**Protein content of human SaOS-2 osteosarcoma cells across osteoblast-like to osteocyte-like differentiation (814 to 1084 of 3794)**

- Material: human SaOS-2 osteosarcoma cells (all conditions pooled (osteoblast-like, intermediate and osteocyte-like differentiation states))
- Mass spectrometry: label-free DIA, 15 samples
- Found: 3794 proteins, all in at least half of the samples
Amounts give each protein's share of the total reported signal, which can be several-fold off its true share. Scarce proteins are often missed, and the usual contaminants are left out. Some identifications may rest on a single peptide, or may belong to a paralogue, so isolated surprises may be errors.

| gene | protein name | share (%) |
| --- | --- | --- |
| MYLK | Myosin light chain kinase, smooth muscle | 0.023 |
| ACO1 | Cytoplasmic aconitate hydratase | 0.023 |
| MRPS34 | Small ribosomal subunit protein mS34 | 0.023 |
| NUP210 | Nuclear pore membrane glycoprotein 210 | 0.023 |
| PPID | Peptidyl-prolyl cis-trans isomerase D | 0.023 |
| GRB2 | Growth factor receptor-bound protein 2 | 0.023 |
| HMCN1 | Hemicentin-1 | 0.023 |
| SUPT6H | Transcription elongation factor SPT6 | 0.023 |
| HDLBP | Vigilin | 0.023 |
| MAPK1 | Mitogen-activated protein kinase 1 | 0.023 |
| MARS1 | Methionine--tRNA ligase, cytoplasmic | 0.023 |
| PEX14 | Peroxisomal membrane protein PEX14 | 0.023 |
| PSMD12 | 26S proteasome non-ATPase regulatory subunit 12 | 0.023 |
| BCAT1 | Branched-chain-amino-acid aminotransferase, cytosolic | 0.023 |
| CPSF3 | Cleavage and polyadenylation specificity factor subunit 3 | 0.023 |
| COL18A1 | Collagen alpha-1(XVIII) chain | 0.023 |
| JMJD6 | Bifunctional arginine demethylase and lysyl-hydroxylase JMJD6 | 0.023 |
| DNAJC3 | DnaJ homolog subfamily C member 3 | 0.023 |
| GPX7 | Glutathione peroxidase 7 | 0.023 |
| TMX3 | Protein disulfide-isomerase TMX3 | 0.023 |
| NRAS | GTPase NRas | 0.023 |
| KYAT3 | Kynurenine--oxoglutarate transaminase 3 | 0.023 |
| YEATS2 | YEATS domain-containing protein 2 | 0.023 |
| DYNLL2 | Dynein light chain 2, cytoplasmic | 0.023 |
| APOL2 | Apolipoprotein L2 | 0.023 |
| PRPF40A | Pre-mRNA-processing factor 40 homolog A | 0.023 |
| DAD1 | Dolichyl-diphosphooligosaccharide--protein glycosyltransferase subunit DAD1 | 0.023 |
| GNPDA1 | Glucosamine-6-phosphate deaminase 1 | 0.022 |
| KTN1 | Kinectin | 0.022 |
| CUTA | Protein CutA | 0.022 |
| PSMD6 | 26S proteasome non-ATPase regulatory subunit 6 | 0.022 |
| CRKL | Crk-like protein | 0.022 |
| PAPSS1 | Bifunctional 3'-phosphoadenosine 5'-phosphosulfate synthase 1 | 0.022 |
| NDUFA7 | NADH dehydrogenase [ubiquinone] 1 alpha subcomplex subunit 7 | 0.022 |
| SNX12 | Sorting nexin-12 | 0.022 |
| DDI2 | Protein DDI1 homolog 2 | 0.022 |
| EPRS1 | Bifunctional glutamate/proline--tRNA ligase | 0.022 |
| HINT1 | Adenosine 5'-monophosphoramidase HINT1 | 0.022 |
| POLR2F | DNA-directed RNA polymerases I, II, and III subunit RPABC2 | 0.022 |
| BAX | Apoptosis regulator BAX | 0.022 |
| MRTO4 | mRNA turnover protein 4 homolog | 0.022 |
| ITGAE | Integrin alpha-E | 0.022 |
| AHCYL1 | S-adenosylhomocysteine hydrolase-like protein 1 | 0.022 |
| NFU1 | NFU1 iron-sulfur cluster scaffold homolog, mitochondrial | 0.022 |
| STRN | Striatin | 0.022 |
| NDUFB1 | NADH dehydrogenase [ubiquinone] 1 beta subcomplex subunit 1 | 0.022 |
| PPA2 | Inorganic pyrophosphatase 2, mitochondrial | 0.022 |
| VPS4A | Vacuolar protein sorting-associated protein 4A | 0.022 |
| HAT1 | Histone acetyltransferase type B catalytic subunit | 0.022 |
| EIF4A2 | Eukaryotic initiation factor 4A-II | 0.022 |
| SAFB2 | Scaffold attachment factor B2 | 0.022 |
| LAMB2 | Laminin subunit beta-2 | 0.022 |
| OCIAD2 | OCIA domain-containing protein 2 | 0.022 |
| NXN | Nucleoredoxin | 0.022 |
| DCTN3 | Dynactin subunit 3 | 0.022 |
| MYCBP | c-Myc-binding protein | 0.022 |
| HECW2 | E3 ubiquitin-protein ligase HECW2 | 0.022 |
| COPG1 | Coatomer subunit gamma-1 | 0.022 |
| PHOSPHO1 | Phosphoethanolamine/phosphocholine phosphatase | 0.022 |
| CAP1 | Adenylyl cyclase-associated protein 1 | 0.022 |
| PGRMC1 | Membrane-associated progesterone receptor component 1 | 0.022 |
| NTMT1 | N-terminal Xaa-Pro-Lys N-methyltransferase 1 | 0.022 |
| CAPN1 | Calpain-1 catalytic subunit | 0.022 |
| MTREX | Exosome RNA helicase MTR4 | 0.021 |
| TOMM40 | Mitochondrial import receptor subunit TOM40 homolog | 0.021 |
| P3H3 | Prolyl 3-hydroxylase 3 | 0.021 |
| CPSF2 | Cleavage and polyadenylation specificity factor subunit 2 | 0.021 |
| DHCR24 | Delta(24)-sterol reductase | 0.021 |
| RNF40 | E3 ubiquitin-protein ligase BRE1B | 0.021 |
| CD109 | CD109 antigen | 0.021 |
| TRMT112 | Multifunctional methyltransferase subunit TRM112-like protein | 0.021 |
| PIR | Pirin | 0.021 |
| SULT2B1 | Sulfotransferase 2B1 | 0.021 |
| FAM50A | Protein FAM50A | 0.021 |
| PDAP1 | 28 kDa heat- and acid-stable phosphoprotein | 0.021 |
| ABHD11 | sn-1-specific diacylglycerol lipase ABHD11 | 0.021 |
| NOTCH2NLB/NOTCH2NLC/NOTCH2NLA | Notch homolog 2 N-terminal-like protein B | 0.021 |
| NDUFV3 | NADH dehydrogenase [ubiquinone] flavoprotein 3, mitochondrial | 0.021 |
| PDHA1 | Pyruvate dehydrogenase E1 component subunit alpha, somatic form, mitochondrial | 0.021 |
| PFKL | ATP-dependent 6-phosphofructokinase, liver type | 0.021 |
| COPE | Coatomer subunit epsilon | 0.021 |
| ATXN7L3B | Ataxin-7-like protein 3B | 0.021 |
| ACBD3 | Golgi resident protein GCP60 | 0.021 |
| ALDH2 | Aldehyde dehydrogenase, mitochondrial | 0.021 |
| FUS | RNA-binding protein FUS | 0.021 |
| GPHN | Gephyrin | 0.021 |
| RPL35 | Large ribosomal subunit protein uL29 | 0.021 |
| HSPA2 | Heat shock-related 70 kDa protein 2 | 0.021 |
| NSUN2 | RNA cytosine C(5)-methyltransferase NSUN2 | 0.021 |
| CWC22 | Pre-mRNA-splicing factor CWC22 homolog | 0.021 |
| NUP133 | Nuclear pore complex protein Nup133 | 0.021 |
| VPS4B | Vacuolar protein sorting-associated protein 4B | 0.021 |
| ATP5MK | ATP synthase F(0) complex subunit k, mitochondrial | 0.021 |
| FKBP10 | Peptidyl-prolyl cis-trans isomerase FKBP10 | 0.021 |
| TMEM245 | Transmembrane protein 245 | 0.02 |
| DFFA | DNA fragmentation factor subunit alpha | 0.02 |
| CLINT1 | Clathrin interactor 1 | 0.02 |
| ITPA | Inosine triphosphate pyrophosphatase | 0.02 |
| RFC2 | Replication factor C subunit 2 | 0.02 |
| CEBPZ | CCAAT/enhancer-binding protein zeta | 0.02 |
| ZFR | Zinc finger RNA-binding protein | 0.02 |
| NOP10 | H/ACA ribonucleoprotein complex subunit 3 | 0.02 |
| PSMD10 | 26S proteasome non-ATPase regulatory subunit 10 | 0.02 |
| MRPL46 | Large ribosomal subunit protein mL46 | 0.02 |
| SNX6 | Sorting nexin-6 | 0.02 |
| RPL21 | Large ribosomal subunit protein eL21 | 0.02 |
| PAFAH1B2 | Platelet-activating factor acetylhydrolase IB subunit alpha2 | 0.02 |
| BMP4 | Bone morphogenetic protein 4 | 0.02 |
| FOXK2 | Forkhead box protein K2 | 0.02 |
| PPP4C | Serine/threonine-protein phosphatase 4 catalytic subunit | 0.02 |
| BCAS2 | Pre-mRNA-splicing factor SPF27 | 0.02 |
| TGM2 | Protein-glutamine gamma-glutamyltransferase 2 | 0.02 |
| ADISSP | Adipose-secreted signaling protein | 0.02 |
| PNN | Pinin | 0.02 |
| PRPF3 | U4/U6 small nuclear ribonucleoprotein Prp3 | 0.02 |
| ARL2 | ADP-ribosylation factor-like protein 2 | 0.02 |
| CD2AP | CD2-associated protein | 0.02 |
| PRPF4 | U4/U6 small nuclear ribonucleoprotein Prp4 | 0.02 |
| PGRMC2 | Membrane-associated progesterone receptor component 2 | 0.02 |
| GTF2B | Transcription initiation factor IIB | 0.02 |
| CFDP1 | Craniofacial development protein 1 | 0.02 |
| DHX30 | ATP-dependent RNA helicase DHX30 | 0.02 |
| COA7 | Cytochrome c oxidase assembly factor 7 | 0.02 |
| LAMTOR1 | Ragulator complex protein LAMTOR1 | 0.02 |
| ELOB | Elongin-B | 0.02 |
| RPRD2 | Regulation of nuclear pre-mRNA domain-containing protein 2 | 0.02 |
| POLDIP2 | Polymerase delta-interacting protein 2 | 0.019 |
| AP1B1 | AP-1 complex subunit beta-1 | 0.019 |
| NCBP3 | Nuclear cap-binding protein subunit 3 | 0.019 |
| LMAN1 | Protein ERGIC-53 | 0.019 |
| PLXNB2 | Plexin-B2 | 0.019 |
| PPP1R8 | Nuclear inhibitor of protein phosphatase 1 | 0.019 |
| RTN3 | Reticulon-3 | 0.019 |
| SRRM2 | Serine/arginine repetitive matrix protein 2 | 0.019 |
| LANCL1 | Glutathione S-transferase LANCL1 | 0.019 |
| CCT2 | T-complex protein 1 subunit beta | 0.019 |
| BOD1 | Biorientation of chromosomes in cell division protein 1 | 0.019 |
| FBLN1 | Fibulin-1 | 0.019 |
| SUGT1 | Protein SGT1 homolog | 0.019 |
| CISD1 | CDGSH iron-sulfur domain-containing protein 1 | 0.019 |
| GLS | Glutaminase kidney isoform, mitochondrial | 0.019 |
| PPIL4 | Peptidyl-prolyl cis-trans isomerase-like 4 | 0.019 |
| SNX7 | Sorting nexin-7 | 0.019 |
| TOMM34 | Mitochondrial import receptor subunit TOM34 | 0.019 |
| BZW1 | eIF5-mimic protein 2 | 0.019 |
| WARS1 | Tryptophan--tRNA ligase, cytoplasmic | 0.019 |
| FSCN1 | Fascin | 0.019 |
| POFUT1 | GDP-fucose protein O-fucosyltransferase 1 | 0.019 |
| ATP5PB | ATP synthase peripheral stalk subunit b, mitochondrial | 0.019 |
| RRP1 | Ribosomal RNA processing protein 1 homolog A | 0.019 |
| PSMA7 | Proteasome subunit alpha type-7 | 0.019 |
| SF3A2 | Splicing factor 3A subunit 2 | 0.019 |
| TMEM33 | Transmembrane protein 33 | 0.019 |
| PSMB2 | Proteasome subunit beta type-2 | 0.019 |
| NDUFAF2 | NADH dehydrogenase [ubiquinone] 1 alpha subcomplex assembly factor 2 | 0.019 |
| COLEC12 | Collectin-12 | 0.019 |
| PSMC6 | 26S proteasome regulatory subunit 10B | 0.019 |
| CCNK | Cyclin-K | 0.019 |
| STK24 | Serine/threonine-protein kinase 24 | 0.019 |
| NMNAT1 | Nicotinamide/nicotinic acid mononucleotide adenylyltransferase 1 | 0.019 |
| VPS35 | Vacuolar protein sorting-associated protein 35 | 0.019 |
| NUP107 | Nuclear pore complex protein Nup107 | 0.019 |
| TIMM8A | Mitochondrial import inner membrane translocase subunit Tim8 A | 0.019 |
| HHIP | Hedgehog-interacting protein | 0.019 |
| WBP11 | WW domain-binding protein 11 | 0.019 |
| PGAM1 | Phosphoglycerate mutase 1 | 0.019 |
| CGREF1 | Cell growth regulator with EF hand domain protein 1 | 0.019 |
| PRTFDC1 | Phosphoribosyltransferase domain-containing protein 1 | 0.019 |
| PARP1 | Poly [ADP-ribose] polymerase 1 | 0.019 |
| MON2 | Protein MON2 homolog | 0.019 |
| GATAD2A | Transcriptional repressor p66-alpha | 0.019 |
| CD55 | Complement decay-accelerating factor | 0.019 |
| ZC3H11A | Zinc finger CCCH domain-containing protein 11A | 0.019 |
| RABL3 | Rab-like protein 3 | 0.019 |
| CPQ | Carboxypeptidase Q | 0.018 |
| TTLL12 | Tubulin--tyrosine ligase-like protein 12 | 0.018 |
| NIPSNAP2 | Protein NipSnap homolog 2 | 0.018 |
| DPM3 | Dolichol-phosphate mannosyltransferase subunit 3 | 0.018 |
| HEBP2 | Heme-binding protein 2 | 0.018 |
| OXSR1 | Serine/threonine-protein kinase OSR1 | 0.018 |
| ADAM10 | Disintegrin and metalloproteinase domain-containing protein 10 | 0.018 |
| NIBAN2 | Protein Niban 2 | 0.018 |
| CSTF2T | Cleavage stimulation factor subunit 2 tau variant | 0.018 |
| PGM2 | Phosphopentomutase | 0.018 |
| SPR | Sepiapterin reductase | 0.018 |
| SDF2L1 | Stromal cell-derived factor 2-like protein 1 | 0.018 |
| ATP6V1G1 | V-type proton ATPase subunit G 1 | 0.018 |
| SYPL1 | Synaptophysin-like protein 1 | 0.018 |
| PPIL1 | Peptidyl-prolyl cis-trans isomerase-like 1 | 0.018 |
| MIX23 | Protein MIX23 | 0.018 |
| APEH | Acylamino-acid-releasing enzyme | 0.018 |
| RSU1 | Ras suppressor protein 1 | 0.018 |
| EXOSC7 | Exosome complex component RRP42 | 0.018 |
| RANBP2 | E3 SUMO-protein ligase RanBP2 | 0.018 |
| PAF1 | RNA polymerase II-associated factor 1 homolog | 0.018 |
| TP53RK | EKC/KEOPS complex subunit TP53RK | 0.018 |
| OAT | Ornithine aminotransferase, mitochondrial | 0.018 |
| ATP5IF1 | ATPase inhibitor, mitochondrial | 0.018 |
| SLC25A11 | Mitochondrial 2-oxoglutarate/malate carrier protein | 0.018 |
| RNF2 | E3 ubiquitin-protein ligase RING2 | 0.018 |
| PABPN1 | Polyadenylate-binding protein 2 | 0.018 |
| GPC4 | Glypican-4 | 0.018 |
| LSAMP | Limbic system-associated membrane protein | 0.018 |
| STRN3 | Striatin-3 | 0.018 |
| GOT1 | Aspartate aminotransferase, cytoplasmic | 0.018 |
| TSFM | Elongation factor Ts, mitochondrial | 0.018 |
| STEAP3 | Metalloreductase STEAP3 | 0.018 |
| MRPS16 | Small ribosomal subunit protein bS16m | 0.018 |
| TCF7 | Transcription factor 7 | 0.018 |
| FKBP5 | Peptidyl-prolyl cis-trans isomerase FKBP5 | 0.018 |
| PYGB | Glycogen phosphorylase, brain form | 0.018 |
| TCERG1 | Transcription elongation regulator 1 | 0.018 |
| PBK | Lymphokine-activated killer T-cell-originated protein kinase | 0.018 |
| ATP6V1B2 | V-type proton ATPase subunit B, brain isoform | 0.018 |
| CZIB | CXXC motif containing zinc binding protein | 0.018 |
| NAGLU | Alpha-N-acetylglucosaminidase | 0.018 |
| TACO1 | Translational activator of cytochrome c oxidase 1 | 0.018 |
| MBNL1 | Muscleblind-like protein 1 | 0.018 |
| NDUFS7 | NADH dehydrogenase [ubiquinone] iron-sulfur protein 7, mitochondrial | 0.018 |
| RALY | RNA-binding protein Raly | 0.018 |
| CCDC22 | Coiled-coil domain-containing protein 22 | 0.018 |
| RBM22 | Pre-mRNA-splicing factor RBM22 | 0.018 |
| H1-10 | Histone H1.10 | 0.018 |
| ACTR2 | Actin-related protein 2 | 0.017 |
| PTK7 | Inactive tyrosine-protein kinase 7 | 0.017 |
| SEC22B | Vesicle-trafficking protein SEC22b | 0.017 |
| IFITM5 | Interferon-induced transmembrane protein 5 | 0.017 |
| PGAM5 | Serine/threonine-protein phosphatase PGAM5, mitochondrial | 0.017 |
| CCDC12 | Coiled-coil domain-containing protein 12 | 0.017 |
| SCAMP4 | Secretory carrier-associated membrane protein 4 | 0.017 |
| ENY2 | Transcription and mRNA export factor ENY2 | 0.017 |
| SEC24B | Protein transport protein Sec24B | 0.017 |
| SEC11A | Signal peptidase complex catalytic subunit SEC11A | 0.017 |
| MTX2 | Metaxin-2 | 0.017 |
| RPS27 | Small ribosomal subunit protein eS27 | 0.017 |
| NDUFAB1 | Acyl carrier protein, mitochondrial | 0.017 |
| MBD2 | Methyl-CpG-binding domain protein 2 | 0.017 |
| MCFD2 | Multiple coagulation factor deficiency protein 2 | 0.017 |
| PHC2 | Polyhomeotic-like protein 2 | 0.017 |
| TMEM43 | Transmembrane protein 43 | 0.017 |
| AGRN | Agrin | 0.017 |
| CIAO2B | Cytosolic iron-sulfur assembly component 2B | 0.017 |
| UPF1 | Regulator of nonsense transcripts 1 | 0.017 |
| DDX47 | Probable ATP-dependent RNA helicase DDX47 | 0.017 |
| TMEM263 | Transmembrane protein 263 | 0.017 |
| BACC1 | BPTF-associated chromatin complex component 1 | 0.017 |
| CUL3 | Cullin-3 | 0.017 |
| PDIA4 | Protein disulfide-isomerase A4 | 0.017 |
| STXBP3 | Syntaxin-binding protein 3 | 0.017 |
| ACOT9 | Acyl-coenzyme A thioesterase 9, mitochondrial | 0.017 |
| IGF2R | Cation-independent mannose-6-phosphate receptor | 0.017 |
| FTL | Ferritin light chain | 0.017 |
| TMEM123 | Porimin | 0.017 |
| PSME2 | Proteasome activator complex subunit 2 | 0.017 |
| ZCCHC8 | Zinc finger CCHC domain-containing protein 8 | 0.017 |
| NDUFA13 | NADH dehydrogenase [ubiquinone] 1 alpha subcomplex subunit 13 | 0.017 |
| CHMP1B | Charged multivesicular body protein 1b | 0.017 |
| PANX3 | Pannexin-3 | 0.017 |
| FAM168A | Protein FAM168A | 0.017 |
| MPHOSPH8 | M-phase phosphoprotein 8 | 0.017 |
| MRPL24 | Large ribosomal subunit protein uL24m | 0.017 |
| RPS6KB1 | Ribosomal protein S6 kinase beta-1 | 0.017 |
| POP7 | Ribonuclease P protein subunit p20 | 0.017 |
| BID | BH3-interacting domain death agonist | 0.017 |
| MSRB3 | Methionine-R-sulfoxide reductase B3 | 0.017 |
| DRG1 | Developmentally-regulated GTP-binding protein 1 | 0.017 |
| MEAF6 | Chromatin modification-related protein MEAF6 | 0.017 |
| PIN1 | Peptidyl-prolyl cis-trans isomerase NIMA-interacting 1 | 0.017 |
| MOB1B/MOB1A | MOB kinase activator 1B | 0.017 |
| GCC1 | GRIP and coiled-coil domain-containing protein 1 | 0.017 |
| CSTB | Cystatin-B | 0.017 |